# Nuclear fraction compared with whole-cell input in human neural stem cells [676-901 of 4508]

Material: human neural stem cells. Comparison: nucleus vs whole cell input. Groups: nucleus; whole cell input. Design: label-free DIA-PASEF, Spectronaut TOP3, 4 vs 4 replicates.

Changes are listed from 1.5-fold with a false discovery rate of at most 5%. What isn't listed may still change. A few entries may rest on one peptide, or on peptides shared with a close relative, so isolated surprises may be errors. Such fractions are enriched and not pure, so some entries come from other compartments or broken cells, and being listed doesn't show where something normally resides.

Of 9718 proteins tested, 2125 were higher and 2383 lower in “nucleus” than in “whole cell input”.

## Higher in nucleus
Symbol,Protein name,Fold change
NHP2,H/ACA ribonucleoprotein complex subunit 2,4.2x
SUZ12,Polycomb protein SUZ12,4.2x
SYF2,Pre-mRNA-splicing factor SYF2,4.2x
ZNF292,Zinc finger protein 292,4.2x
UHRF2,E3 ubiquitin-protein ligase UHRF2,4.2x
MTF2,Metal-response element-binding transcription factor 2,4.2x
KDM6A,Lysine-specific demethylase 6A,4.2x
CHD4,Chromodomain-helicase-DNA-binding protein 4,4.2x
CDK2AP1,Cyclin-dependent kinase 2-associated protein 1,4.2x
SPIN2B,Spindlin-2B,4.2x
ZNF740,Zinc finger protein 740,4.2x
ELF1,ETS-related transcription factor Elf-1,4.2x
MPG,DNA-3-methyladenine glycosylase,4.1x
TCF7,Transcription factor 7,4.1x
BMI1,Polycomb complex protein BMI-1,4.1x
THOC2,THO complex subunit 2,4.1x
NIP7,60S ribosome subunit biogenesis protein NIP7 homolog,4.1x
ZNF710,Zinc finger protein 710,4.1x
NOP58,Nucleolar protein 58,4.1x
BRD8,Bromodomain-containing protein 8,4.1x
SCAF4,SR-related and CTD-associated factor 4,4.1x
HMBOX1,Homeobox-containing protein 1,4.1x
CTCF,Transcriptional repressor CTCF,4.1x
CDCA8,Borealin,4.1x
FRMD4B,FERM domain-containing protein 4B,4.1x
NOP56,Nucleolar protein 56,4.1x
FANCM,Fanconi anemia group M protein,4.1x
ARID4A,AT-rich interactive domain-containing protein 4A,4.1x
NCBP3,Nuclear cap-binding protein subunit 3,4.1x
ZNF532,Zinc finger protein 532,4.1x
APTX,Aprataxin,4.1x
CDC40,Pre-mRNA-processing factor 17,4.1x
ZBED4,Zinc finger BED domain-containing protein 4,4.1x
ZBTB43,Zinc finger and BTB domain-containing protein 43,4.1x
YY1,Transcriptional repressor protein YY1,4.1x
TJP1,Tight junction protein 1,4.1x
NOL7,U3 small nucleolar RNA-associated protein NOL7,4.1x
CTDSPL2,CTD small phosphatase-like protein 2,4.1x
CBX2,Chromobox protein homolog 2,4.1x
ANAPC15,Anaphase-promoting complex subunit 15,4.1x
NHSL3,NHS-like protein 3,4.1x
ZC3H13,Zinc finger CCCH domain-containing protein 13,4.1x
SPINDOC,Spindlin interactor and repressor of chromatin-binding protein,4.1x
REV1,DNA repair protein REV1,4.1x
TBC1D8B,TBC1 domain family member 8B,4.1x
ATF7,Cyclic AMP-dependent transcription factor ATF-7,4.1x
GAR1,H/ACA ribonucleoprotein complex subunit 1,4x
STAG2,Cohesin subunit SA-2,4x
NFYC,Nuclear transcription factor Y subunit gamma,4x
EPC1,Enhancer of polycomb homolog 1,4x
TADA2A,Transcriptional adapter 2-alpha,4x
C19orf47,Uncharacterized protein C19orf47,4x
SALL4,Sal-like protein 4,4x
HNRNPA1,Heterogeneous nuclear ribonucleoprotein A1,4x
UBN2,Ubinuclein-2,4x
ZBTB40,Zinc finger and BTB domain-containing protein 40,4x
LMNA,Prelamin-A/C,4x
PTBP3,Polypyrimidine tract-binding protein 3,4x
AURKB,Aurora kinase B,4x
MAU2,MAU2 chromatid cohesion factor homolog,4x
L3MBTL2,Lethal(3)malignant brain tumor-like protein 2,4x
NR2C2,Nuclear receptor subfamily 2 group C member 2,4x
TGIF2,Homeobox protein TGIF2,4x
NCOA5,Nuclear receptor coactivator 5,4x
HNRNPA2B1,Heterogeneous nuclear ribonucleoproteins A2/B1,4x
TIGD2,Tigger transposable element-derived protein 2,4x
HNRNPAB,Heterogeneous nuclear ribonucleoprotein A/B,4x
ZNF148,Zinc finger protein 148,4x
ZNF787,Zinc finger protein 787,4x
IKZF4,Zinc finger protein Eos,4x
SYNCRIP,Heterogeneous nuclear ribonucleoprotein Q,4x
ZC3H11A,Zinc finger CCCH domain-containing protein 11A,4x
LRIF1,Ligand-dependent nuclear receptor-interacting factor 1,4x
NID2,Nidogen-2,4x
FRMD4A,FERM domain-containing protein 4A,4x
RFX1,MHC class II regulatory factor RFX1,4x
SATB1,DNA-binding protein SATB1,4x
HNRNPUL2,Heterogeneous nuclear ribonucleoprotein U-like protein 2,4x
NFAT5,Nuclear factor of activated T-cells 5,4x
KDM5A,Lysine-specific demethylase 5A,4x
OTX2,Homeobox protein OTX2,4x
TFAP4,Transcription factor AP-4,4x
PALB2,Partner and localizer of BRCA2,3.9x
ELAVL1,ELAV-like protein 1,3.9x
TIAL1,Nucleolysin TIAR,3.9x
BCL7A,B-cell CLL/lymphoma 7 protein family member A,3.9x
ATF3,Cyclic AMP-dependent transcription factor ATF-3,3.9x
SLU7,Pre-mRNA-splicing factor SLU7,3.9x
KANSL1,KAT8 regulatory NSL complex subunit 1,3.9x
DNTTIP1,Deoxynucleotidyltransferase terminal-interacting protein 1,3.9x
PRP4K,Serine/threonine-protein kinase PRP4 homolog,3.9x
DDB2,DNA damage-binding protein 2,3.9x
L3MBTL3,Lethal(3)malignant brain tumor-like protein 3,3.9x
RBM12B,RNA-binding protein 12B,3.9x
XAB2,Pre-mRNA-splicing factor SYF1,3.9x
PNKP,Bifunctional polynucleotide phosphatase/kinase,3.9x
ZBTB48,Zinc finger and BTB domain-containing protein 48,3.9x
SARNP,SAP domain-containing ribonucleoprotein,3.9x
MTA2,Metastasis-associated protein MTA2,3.9x
ZNF512B,Zinc finger protein 512B,3.9x
SFPQ,"Splicing factor, proline- and glutamine-rich",3.9x
EMSY,BRCA2-interacting transcriptional repressor EMSY,3.9x
ORC1,Origin recognition complex subunit 1,3.8x
ZNF143,Zinc finger protein 143,3.8x
USP36,Ubiquitin carboxyl-terminal hydrolase 36,3.8x
EPC2,Enhancer of polycomb homolog 2,3.8x
ZBTB12,Zinc finger and BTB domain-containing protein 12,3.8x
BCL7B,B-cell CLL/lymphoma 7 protein family member B,3.8x
VIRMA,Protein virilizer homolog,3.8x
XRCC1,DNA repair protein XRCC1,3.8x
SLIT1,Slit homolog 1 protein,3.8x
CELF1,CUGBP Elav-like family member 1,3.8x
LIG3,DNA ligase 3,3.8x

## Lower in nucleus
Gene name,Description,Fold change
PSMD10,26S proteasome non-ATPase regulatory subunit 10,3.5x
GLMN,Glomulin,3.5x
ATG12,Ubiquitin-like protein ATG12,3.5x
PFN2,Profilin-2,3.5x
LCMT1,Leucine carboxyl methyltransferase 1,3.5x
HPRT1,Hypoxanthine-guanine phosphoribosyltransferase,3.5x
ISYNA1,Inositol-3-phosphate synthase 1,3.5x
QDPR,Dihydropteridine reductase,3.5x
MRI1,Methylthioribose-1-phosphate isomerase,3.5x
TRIM36,E3 ubiquitin-protein ligase TRIM36,3.5x
MCMBP,Mini-chromosome maintenance complex-binding protein,3.5x
GMPR2,GMP reductase 2,3.5x
UCHL3,Ubiquitin carboxyl-terminal hydrolase isozyme L3,3.5x
ETFA,"Electron transfer flavoprotein subunit alpha, mitochondrial",3.5x
AKAP12,A-kinase anchor protein 12,3.5x
PSME2,Proteasome activator complex subunit 2,3.5x
IRGQ,Immunity-related GTPase family Q protein,3.5x
CAND2,Cullin-associated NEDD8-dissociated protein 2,3.5x
DCPS,m7GpppX diphosphatase,3.5x
GOT1,"Aspartate aminotransferase, cytoplasmic",3.5x
BZW1,eIF5-mimic protein 2,3.4x
KAT6B,Histone acetyltransferase KAT6B,3.4x
SDF4,45 kDa calcium-binding protein,3.4x
XPO5,Exportin-5,3.4x
OMA1,"Metalloendopeptidase OMA1, mitochondrial",3.4x
UCK2,Uridine-cytidine kinase 2,3.4x
AHSA1,Activator of 90 kDa heat shock protein ATPase homolog 1,3.4x
ETHE1,"Persulfide dioxygenase ETHE1, mitochondrial",3.4x
PTGR2,Prostaglandin reductase 2,3.4x
ENO2,Gamma-enolase,3.4x
CSPG4,Chondroitin sulfate proteoglycan 4,3.4x
PTRHD1,Putative peptidyl-tRNA hydrolase PTRHD1,3.4x
IPO9,Importin-9,3.4x
LARS2,"Leucine--tRNA ligase, mitochondrial",3.4x
ACLY,ATP-citrate synthase,3.4x
SCRN1,Secernin-1,3.4x
RNPEP,Aminopeptidase B,3.4x
GAMT,Guanidinoacetate N-methyltransferase,3.4x
ACSS2,"Acetyl-coenzyme A synthetase, cytoplasmic",3.4x
CHM,Rab proteins geranylgeranyltransferase component A 1,3.4x
GALM,Galactose mutarotase,3.4x
HMGCS1,"Hydroxymethylglutaryl-CoA synthase, cytoplasmic",3.4x
UBR4,E3 ubiquitin-protein ligase UBR4,3.4x
PIKFYVE,1-phosphatidylinositol 3-phosphate 5-kinase,3.4x
BCAT1,"Branched-chain-amino-acid aminotransferase, cytosolic",3.4x
PDXDC1,Pyridoxal-dependent decarboxylase domain-containing protein 1,3.4x
FASN,Fatty acid synthase,3.4x
CAP1,Adenylyl cyclase-associated protein 1,3.4x
SRM,Spermidine synthase,3.4x
IDE,Insulin-degrading enzyme,3.4x
APPL1,DCC-interacting protein 13-alpha,3.4x
MYT1,Myelin transcription factor 1,3.4x
GSTCD,Glutathione S-transferase C-terminal domain-containing protein,3.4x
FKBP4,Peptidyl-prolyl cis-trans isomerase FKBP4,3.4x
CERT1,Ceramide transfer protein,3.4x
PSMB5,Proteasome subunit beta type-5,3.4x
CMPK1,UMP-CMP kinase,3.4x
L2HGDH,"L-2-hydroxyglutarate dehydrogenase, mitochondrial",3.4x
ADRM1,Proteasomal ubiquitin receptor ADRM1,3.4x
MAPK14,Mitogen-activated protein kinase 14,3.4x
RRM2,Ribonucleoside-diphosphate reductase subunit M2,3.4x
ACOT7,Cytosolic acyl coenzyme A thioester hydrolase,3.4x
GINS3,DNA replication complex GINS protein PSF3,3.4x
PSMB4,Proteasome subunit beta type-4,3.4x
TYSND1,Peroxisomal leader peptide-processing protease,3.4x
PAAF1,Proteasomal ATPase-associated factor 1,3.4x
COPZ1,Coatomer subunit zeta-1,3.4x
SNX6,Sorting nexin-6,3.4x
AK2,"Adenylate kinase 2, mitochondrial",3.4x
DNAAF5,Dynein axonemal assembly factor 5,3.4x
TXNDC9,Thioredoxin domain-containing protein 9,3.4x
BLVRB,Flavin reductase (NADPH),3.4x
ISG15,Ubiquitin-like protein ISG15,3.3x
PPAT,Amidophosphoribosyltransferase,3.3x
ATXN10,Ataxin-10,3.3x
TIPRL,TIP41-like protein,3.3x
IARS2,"Isoleucine--tRNA ligase, mitochondrial",3.3x
CBR1,Carbonyl reductase [NADPH] 1,3.3x
SYNRG,Synergin gamma,3.3x
DIABLO,Diablo IAP-binding mitochondrial protein,3.3x
COG2,Conserved oligomeric Golgi complex subunit 2,3.3x
COPG2,Coatomer subunit gamma-2,3.3x
DNAAF2,Protein kintoun,3.3x
NUDT9,"ADP-ribose pyrophosphatase, mitochondrial",3.3x
NT5C,"5'(3')-deoxyribonucleotidase, cytosolic type",3.3x
BPNT1,"3'(2'),5'-bisphosphate nucleotidase 1",3.3x
PRDX2,Peroxiredoxin-2,3.3x
ATIC,Bifunctional purine biosynthesis protein ATIC,3.3x
CACNG6,Voltage-dependent calcium channel gamma-6 subunit,3.3x
SNX5,Sorting nexin-5,3.3x
WNK3,Serine/threonine-protein kinase WNK3,3.3x
FKBP10,Peptidyl-prolyl cis-trans isomerase FKBP10,3.3x
ITPK1,Inositol-tetrakisphosphate 1-kinase,3.3x
HINT2,Adenosine 5'-monophosphoramidase HINT2,3.3x
ISOC1,Isochorismatase domain-containing protein 1,3.3x
RIDA,2-iminobutanoate/2-iminopropanoate deaminase,3.3x
PRPS2,Ribose-phosphate pyrophosphokinase 2,3.3x
ACO2,"Aconitate hydratase, mitochondrial",3.3x
UBA6,Ubiquitin-like modifier-activating enzyme 6,3.3x
THADA,tRNA (32-2'-O)-methyltransferase regulator THADA,3.3x
MAGED2,Melanoma-associated antigen D2,3.3x
GGA1,ADP-ribosylation factor-binding protein GGA1,3.3x
NRDC,Nardilysin,3.3x
MTHFD1,"C-1-tetrahydrofolate synthase, cytoplasmic",3.3x
TXNDC12,Thioredoxin domain-containing protein 12,3.3x
EDC4,Enhancer of mRNA-decapping protein 4,3.3x
PAICS,Bifunctional phosphoribosylaminoimidazole carboxylase/phosphoribosylaminoimidazole succinocarboxamide synthetase,3.3x
PNPO,Pyridoxine-5'-phosphate oxidase,3.3x
TRAPPC11,Trafficking protein particle complex subunit 11,3.3x
MDH1,"Malate dehydrogenase, cytoplasmic",3.3x
APRT,Adenine phosphoribosyltransferase,3.3x
PTS,6-pyruvoyl tetrahydrobiopterin synthase,3.3x
PAK2,Serine/threonine-protein kinase PAK 2,3.3x